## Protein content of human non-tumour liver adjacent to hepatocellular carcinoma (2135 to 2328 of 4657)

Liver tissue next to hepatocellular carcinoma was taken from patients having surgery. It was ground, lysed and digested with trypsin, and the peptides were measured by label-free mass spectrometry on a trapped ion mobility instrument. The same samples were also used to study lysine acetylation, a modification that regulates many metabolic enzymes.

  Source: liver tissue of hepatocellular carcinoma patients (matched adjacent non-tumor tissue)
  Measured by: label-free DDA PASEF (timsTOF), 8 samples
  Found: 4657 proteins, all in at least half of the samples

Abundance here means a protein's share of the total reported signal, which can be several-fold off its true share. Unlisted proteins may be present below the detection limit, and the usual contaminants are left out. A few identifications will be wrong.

  SNRPG; 30 ppm
  C4B; 30 ppm
  VPS26B; 30 ppm
  DTYMK; 30 ppm
  ACY3; 30 ppm
  LAMP2; 30 ppm
  STAT2; 30 ppm
  GTF2I; 30 ppm
  ENPEP; 30 ppm
  TBC1D15; 30 ppm
  SFN; 30 ppm
  TAP1; 30 ppm
  KPNA4; 30 ppm
  TBC1D24; 30 ppm
  TMEM120A; 30 ppm
  PLS1; 30 ppm
  KANK2; 30 ppm
  RTCA; 30 ppm
  DDRGK1; 30 ppm
  ACYP2; 30 ppm
  BLMH; 30 ppm
  C2orf72; 30 ppm
  PARP9; 30 ppm
  CD36; 30 ppm
  CNOT1; 30 ppm
  CCDC25; 30 ppm
  COPS6; 29 ppm
  SOD3; 29 ppm
  SNRPF; 29 ppm
  SFXN2; 29 ppm
  RAD23A; 29 ppm
  GPS1; 29 ppm
  BZW1; 29 ppm
  GYG2; 29 ppm
  MTMR12; 29 ppm
  GSDMD; 29 ppm
  RAD50; 29 ppm
  MAP2K3; 29 ppm
  LMF2; 29 ppm
  PPOX; 29 ppm
  LCN2; 29 ppm
  ARL1; 29 ppm
  SLC25A24; 29 ppm
  NARS2; 29 ppm
  ATP6V0D1; 29 ppm
  DSG2; 29 ppm
  SHFL; 29 ppm
  NENF; 29 ppm
  CNN2; 29 ppm
  PLA2G12B; 29 ppm
  PRPF6; 29 ppm
  AGO2; 29 ppm
  CLIP1; 29 ppm
  SLC3A2; 29 ppm
  FUOM; 29 ppm
  SYNJ2BP; 29 ppm
  FDX1; 29 ppm
  RAP1GDS1; 29 ppm
  COL1A1; 29 ppm
  GBA3; 28 ppm
  SNAP23; 28 ppm
  ITGB5; 28 ppm
  NSUN2; 28 ppm
  SQSTM1; 28 ppm
  ATP11C; 28 ppm
  AIF1; 28 ppm
  CYP4F12; 28 ppm
  RUFY1; 28 ppm
  RECQL; 28 ppm
  OS9; 28 ppm
  PEA15; 28 ppm
  RMDN1; 28 ppm
  OSBPL1A; 28 ppm
  NCEH1; 28 ppm
  HNRNPAB; 28 ppm
  PALM2AKAP2; 28 ppm
  ABHD6; 28 ppm
  HSD3B7; 28 ppm
  RBM15; 28 ppm
  BCAT2; 28 ppm
  SMU1; 28 ppm
  RPL31; 28 ppm
  SSRP1; 28 ppm
  TMED4; 28 ppm
  USP24; 28 ppm
  GBF1; 28 ppm
  CACYBP; 28 ppm
  MYOF; 28 ppm
  SSBP1; 28 ppm
  COMMD3; 28 ppm
  PDS5A; 28 ppm
  SEPTIN8; 28 ppm
  NFU1; 28 ppm
  C8G; 28 ppm
  MRPL46; 28 ppm
  TMEM135; 28 ppm
  DCPS; 28 ppm
  PSMF1; 28 ppm
  SLIRP; 28 ppm
  RAB3GAP2; 28 ppm
  FLAD1; 28 ppm
  ARRB1; 28 ppm
  CDC5L; 27 ppm
  PBXIP1; 27 ppm
  OLFML1; 27 ppm
  PECAM1; 27 ppm
  SLCO1B3; 27 ppm
  CPSF6; 27 ppm
  MPRIP; 27 ppm
  SMARCC2; 27 ppm
  PPP2R2A; 27 ppm
  FBLN2; 27 ppm
  RPS6KA3; 27 ppm
  KGD4; 27 ppm
  ADSS2; 27 ppm
  ACOT8; 27 ppm
  UFD1; 27 ppm
  TUBB8; 27 ppm
  RBM34; 27 ppm
  PTGES2; 27 ppm
  S100A13; 27 ppm
  TCEA1; 27 ppm
  QNG1; 27 ppm
  TSPO; 27 ppm
  KPNA6; 27 ppm
  RCC1; 27 ppm
  EIF4B; 27 ppm
  COPS7A; 27 ppm
  EIF2AK2; 27 ppm
  CUL5; 27 ppm
  SRP14; 27 ppm
  LGALS9; 27 ppm
  HSPA4L; 27 ppm
  NAE1; 27 ppm
  HCFC1; 27 ppm
  MVD; 27 ppm
  PNKD; 27 ppm
  FHAD1; 27 ppm
  IER3IP1; 27 ppm
  DMD; 27 ppm
  CLPX; 27 ppm
  NASP; 27 ppm
  ITGAM; 27 ppm
  RNF170; 27 ppm
  SEH1L; 27 ppm
  TRIM4; 27 ppm
  SPCS1; 27 ppm
  MAGOH; 27 ppm
  NAPG; 27 ppm
  ISYNA1; 27 ppm
  BST2; 26 ppm
  LIMA1; 26 ppm
  VIL1; 26 ppm
  SLC38A4; 26 ppm
  F12; 26 ppm
  SCO1; 26 ppm
  ACIN1; 26 ppm
  IBA57; 26 ppm
  NMT1; 26 ppm
  COPS3; 26 ppm
  MCMBP; 26 ppm
  IMPA1; 26 ppm
  TRMT10C; 26 ppm
  JCHAIN; 26 ppm
  HSPB6; 26 ppm
  CYP3A7; 26 ppm
  SNRPA; 26 ppm
  ABCB7; 26 ppm
  ARL3; 26 ppm
  NPEPL1; 26 ppm
  LAMA5; 26 ppm
  CSRP2; 26 ppm
  ATPAF2; 26 ppm
  TBCB; 26 ppm
  ATP2B4; 26 ppm
  PIR; 26 ppm
  PDCD6; 26 ppm
  PROS1; 26 ppm
  UBE2I; 26 ppm
  CTPS1; 26 ppm
  THUMPD1; 25 ppm
  FGL1; 25 ppm
  SQLE; 25 ppm
  LBR; 25 ppm
  HCCS; 25 ppm
  RPL38; 25 ppm
  COX17; 25 ppm
  RALB; 25 ppm
  COL4A2; 25 ppm
  HGS; 25 ppm
  LAMTOR3; 25 ppm
  PFDN2; 25 ppm
  HACD2; 25 ppm
  EEF1E1; 25 ppm